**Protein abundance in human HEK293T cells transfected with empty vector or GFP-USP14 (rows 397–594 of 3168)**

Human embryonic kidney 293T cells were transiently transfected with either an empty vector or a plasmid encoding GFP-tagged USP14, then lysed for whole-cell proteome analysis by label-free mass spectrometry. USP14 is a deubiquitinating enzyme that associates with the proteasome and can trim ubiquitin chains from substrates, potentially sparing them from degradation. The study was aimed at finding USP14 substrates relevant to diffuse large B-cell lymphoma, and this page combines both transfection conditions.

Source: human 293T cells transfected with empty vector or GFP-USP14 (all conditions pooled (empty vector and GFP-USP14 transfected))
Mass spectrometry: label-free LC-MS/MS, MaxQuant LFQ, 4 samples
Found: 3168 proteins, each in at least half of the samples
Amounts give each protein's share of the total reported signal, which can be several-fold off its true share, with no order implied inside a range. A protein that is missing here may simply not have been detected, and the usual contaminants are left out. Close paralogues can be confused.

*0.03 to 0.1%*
ABCE1 – ATP-binding cassette sub-family E member 1
ACAT1 – Acetyl-CoA acetyltransferase, mitochondrial
ACO2 – Aconitate hydratase, mitochondrial
ADSL – Adenylosuccinate lyase
AHSA1 – Activator of 90 kDa heat shock protein ATPase homolog 1
AIFM1 – Apoptosis-inducing factor 1, mitochondrial
ALDH7A1 – Alpha-aminoadipic semialdehyde dehydrogenase
ALDH9A1 – 4-trimethylaminobutyraldehyde dehydrogenase
ANP32B – Acidic leucine-rich nuclear phosphoprotein 32 family member B
ANP32E – Acidic leucine-rich nuclear phosphoprotein 32 family member E
AP1B1 – AP-1 complex subunit beta-1
APEX1 – DNA repair nuclease/redox regulator APEX1
API5 – Apoptosis inhibitor 5
APLP2 – Amyloid beta precursor like protein 2
APRT – Adenine phosphoribosyltransferase
ARCN1 – Coatomer subunit delta
ARHGDIA – Rho GDP-dissociation inhibitor 1
ATP1B3 – Sodium/potassium-transporting ATPase subunit beta-3
ATP2A2 – Sarcoplasmic/endoplasmic reticulum calcium ATPase 2
ATP5F1C – ATP synthase F(1) complex subunit gamma, mitochondrial
ATP5PO – ATP synthase peripheral stalk subunit OSCP, mitochondrial
ATP6V1A – V-type proton ATPase catalytic subunit A
BCAP31 – B-cell receptor-associated protein 31
BRIX1 – Ribosome biogenesis protein BRX1 homolog
BUB3 – Mitotic checkpoint protein BUB3
CALU – Calumenin
CBX3 – Chromobox protein homolog 3
CDK1 – Cyclin-dependent kinase 1
CHORDC1 – Cysteine and histidine-rich domain-containing protein 1
CKAP4 – Cytoskeleton-associated protein 4
CKAP5 – Cytoskeleton-associated protein 5
CNPY2 – Protein canopy homolog 2
COPB2 – Coatomer subunit beta'
COPG1 – Coatomer subunit gamma-1
COX4I1 – Cytochrome c oxidase subunit 4 isoform 1, mitochondrial
COX5A – Cytochrome c oxidase subunit 5A, mitochondrial
CPNE3 – Copine-3
CSNK2A1/CSNK2A3 – Casein kinase II subunit alpha
CSTB – Cystatin-B
CYB5R3 – NADH-cytochrome b5 reductase 3
DAZAP1 – DAZ-associated protein 1
DBI – Acyl-CoA-binding protein
DDOST – Dolichyl-diphosphooligosaccharide--protein glycosyltransferase 48 kDa subunit
DDT/DDTL – D-dopachrome decarboxylase
DDX18 – ATP-dependent RNA helicase DDX18
DKC1 – H/ACA ribonucleoprotein complex subunit DKC1
DLAT – Dihydrolipoyllysine-residue acetyltransferase component of pyruvate dehydrogenase complex, mitochondrial
DLD – Dihydrolipoyl dehydrogenase, mitochondrial
DNAJA1 – DnaJ homolog subfamily A member 1
DNM1L – Dynamin-1-like protein
EIF1 – Eukaryotic translation initiation factor 1
EIF2S1 – Eukaryotic translation initiation factor 2 subunit 1
EIF3D – Eukaryotic translation initiation factor 3 subunit D
EIF3E – Eukaryotic translation initiation factor 3 subunit E
EIF3F – Eukaryotic translation initiation factor 3 subunit F
EIF3I – Eukaryotic translation initiation factor 3 subunit I
EIF3M – Eukaryotic translation initiation factor 3 subunit M
EIF5B – Eukaryotic translation initiation factor 5B
EPB41L2 – Band 4.1-like protein 2
ERP44 – Endoplasmic reticulum resident protein 44
ETF1 – Eukaryotic peptide chain release factor subunit 1
ETFA – Electron transfer flavoprotein subunit alpha, mitochondrial
EZR – Ezrin
FABP5 – Fatty acid-binding protein 5
FAM98B – Protein FAM98B
FEN1 – Flap endonuclease 1
FH – Fumarate hydratase, mitochondrial
FHL1 – Four and a half LIM domains protein 1
FKBP1A – Peptidyl-prolyl cis-trans isomerase FKBP1A
FKBP3 – Peptidyl-prolyl cis-trans isomerase FKBP3
GLUD1/GLUD2 – Glutamate dehydrogenase 1, mitochondrial
GMPS – GMP synthase [glutamine-hydrolyzing]
GNB2 – Guanine nucleotide-binding protein G(I)/G(S)/G(T) subunit beta-2
GOT1 – Aspartate aminotransferase, cytoplasmic
GSPT1 – Eukaryotic peptide chain release factor GTP-binding subunit ERF3A
GTPBP4 – GTP-binding protein 4
H2AZ2/H2AZ1 – Histone H2A.V
H3-7 – Histone H3-7
H3C15 – Histone H3.2
HADHB – Trifunctional enzyme subunit beta, mitochondrial
HNRNPDL – Heterogeneous nuclear ribonucleoprotein D-like
HNRNPH3 – Heterogeneous nuclear ribonucleoprotein H3
HNRNPUL1 – Heterogeneous nuclear ribonucleoprotein U-like protein 1
HSD17B4 – Peroxisomal multifunctional enzyme type 2
IARS2 – Isoleucine--tRNA ligase, mitochondrial
IGF2R – Cation-independent mannose-6-phosphate receptor
IPO4 – Importin-4
IPO7 – Importin-7
KARS1 – Lysine--tRNA ligase
KIF5B – Kinesin-1 heavy chain
KPNA2 – Importin subunit alpha-1
KTN1 – Kinectin
LAP3 – Cytosol aminopeptidase
LMNA – Prelamin-A/C
LUC7L2 – Putative RNA-binding protein Luc7-like 2
MAGOH – Protein mago nashi homolog
MAP4 – Microtubule-associated protein 4
MAPK1 – Mitogen-activated protein kinase 1
MAPRE1 – Microtubule-associated protein RP/EB family member 1
MTHFD1L – Monofunctional C1-tetrahydrofolate synthase, mitochondrial
MTPN – Myotrophin
NAMPT – Nicotinamide phosphoribosyltransferase
NARS1 – Asparagine--tRNA ligase, cytoplasmic
NAT10 – RNA cytidine acetyltransferase
NOLC1 – Nucleolar and coiled-body phosphoprotein 1
NOP58 – Nucleolar protein 58
NUDT21 – Cleavage and polyadenylation specificity factor subunit 5
NUDT5 – ADP-sugar pyrophosphatase
NUP93 – Nuclear pore complex protein Nup93
OLA1 – Obg-like ATPase 1
PABPC4 – Polyadenylate-binding protein 4
PARK7 – Parkinson disease protein 7
PDHA1 – Pyruvate dehydrogenase E1 component subunit alpha, somatic form, mitochondrial
PDHB – Pyruvate dehydrogenase E1 component subunit beta, mitochondrial
PFAS – Phosphoribosylformylglycinamidine synthase
PGD – 6-phosphogluconate dehydrogenase, decarboxylating
PGRMC1 – Membrane-associated progesterone receptor component 1
PITPNB – Phosphatidylinositol transfer protein beta isoform
PPP2CA – Serine/threonine-protein phosphatase 2A catalytic subunit alpha isoform
PRDX5 – Peroxiredoxin-5, mitochondrial
PRMT5 – Protein arginine N-methyltransferase 5
PSAP – Prosaposin
PSMA2 – Proteasome subunit alpha type-2
PSMA3 – Proteasome subunit alpha type-3
PSMB1 – Proteasome subunit beta type-1
PSMB2 – Proteasome subunit beta type-2
PSMB4 – Proteasome subunit beta type-4
PSMC1 – 26S proteasome regulatory subunit 4
PSMC2 – 26S proteasome regulatory subunit 7
PSMC3 – 26S proteasome regulatory subunit 6A
PSMC4 – 26S proteasome regulatory subunit 6B
PSMC5 – 26S proteasome regulatory subunit 8
PSMC6 – 26S proteasome regulatory subunit 10B
PSMD12 – 26S proteasome non-ATPase regulatory subunit 12
PSMD13 – 26S proteasome non-ATPase regulatory subunit 13
PSMD7 – 26S proteasome non-ATPase regulatory subunit 7
PYCR2 – Pyrroline-5-carboxylate reductase 2
RAB11B/RAB11A – Ras-related protein Rab-11B
RAB1A – Ras-related protein Rab-1A
RAP1B/RAP1BL – Ras-related protein Rap-1b
RBM3 – RNA-binding protein 3
RCC1 – Regulator of chromosome condensation
RCC2 – Protein RCC2
RCN1 – Reticulocalbin-1
RHOA – Transforming protein RhoA
RPA1 – Replication protein A 70 kDa DNA-binding subunit
RPL26 – Large ribosomal subunit protein uL24
RPL29 – Large ribosomal subunit protein eL29
RPL34 – Large ribosomal subunit protein eL34
RPL36 – Large ribosomal subunit protein eL36
RPL37A – Large ribosomal subunit protein eL43
RPL38 – Large ribosomal subunit protein eL38
RPS15 – Small ribosomal subunit protein uS19
RPS24 – Small ribosomal subunit protein eS24
RPS26/RPS26P11 – Small ribosomal subunit protein eS26
RTRAF – RNA transcription, translation and transport factor protein
SDCBP – Syntenin-1
SDHA – Succinate dehydrogenase [ubiquinone] flavoprotein subunit, mitochondrial
SEPTIN2 – Septin-2
SF1 – Splicing factor 1
SF3A1 – Splicing factor 3A subunit 1
SF3A3 – Splicing factor 3A subunit 3
SF3B2 – Splicing factor 3B subunit 2
SLC25A3 – Solute carrier family 25 member 3
SMARCA5 – SWI/SNF-related matrix-associated actin-dependent regulator of chromatin subfamily A member 5
SMC3 – Structural maintenance of chromosomes protein 3
SMC4 – Structural maintenance of chromosomes protein 4
SNRNP70 – U1 small nuclear ribonucleoprotein 70 kDa
SNRPE – Small nuclear ribonucleoprotein E
SQSTM1 – Sequestosome-1
SRRM2 – Serine/arginine repetitive matrix protein 2
SRSF1 – Serine/arginine-rich splicing factor 1
SRSF2 – Serine/arginine-rich splicing factor 2
SRSF6 – Serine/arginine-rich splicing factor 6
STOML2 – Stomatin-like protein 2, mitochondrial
STRAP – Serine-threonine kinase receptor-associated protein
SUMO2 – Small ubiquitin-related modifier 2
TCOF1 – Treacle protein
TFAM – Transcription factor A, mitochondrial
THRAP3 – Thyroid hormone receptor-associated protein 3
TNPO1 – Transportin-1
TOMM70 – Mitochondrial import receptor subunit TOM70
TOP2A – DNA topoisomerase 2-alpha
TPM4 – Tropomyosin alpha-4 chain
TSN – Translin
TTLL12 – Tubulin--tyrosine ligase-like protein 12
TXNDC5 – Thioredoxin domain-containing protein 5
UBA2 – SUMO-activating enzyme subunit 2
UBE2I – SUMO-conjugating enzyme UBC9
UPF1 – Regulator of nonsense transcripts 1
UQCRC1 – Cytochrome b-c1 complex subunit 1, mitochondrial
USP7 – Ubiquitin carboxyl-terminal hydrolase 7
VDAC3 – Non-selective voltage-gated ion channel VDAC3
VPS35 – Vacuolar protein sorting-associated protein 35
WARS1 – Tryptophan--tRNA ligase, cytoplasmic
WDR1 – WD repeat-containing protein 1
YWHAB – 14-3-3 protein beta/alpha
YWHAG – 14-3-3 protein gamma